CYBRD1 – Cytochrome b reductase 1, Canis lupus

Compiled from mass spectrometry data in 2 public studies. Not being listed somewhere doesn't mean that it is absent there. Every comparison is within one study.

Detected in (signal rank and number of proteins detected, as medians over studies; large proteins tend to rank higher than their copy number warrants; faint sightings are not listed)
• endothelial colony-forming cells: no. 2500 of 7200 (1 study)

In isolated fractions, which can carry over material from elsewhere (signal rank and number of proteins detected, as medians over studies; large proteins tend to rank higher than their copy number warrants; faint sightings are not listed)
• ileum, mucus: no. 340 of 3100 (1 study)
• jejunum, mucus: no. 630 of 3500 (1 study)
• duodenum, mucus: no. 770 of 3300 (1 study)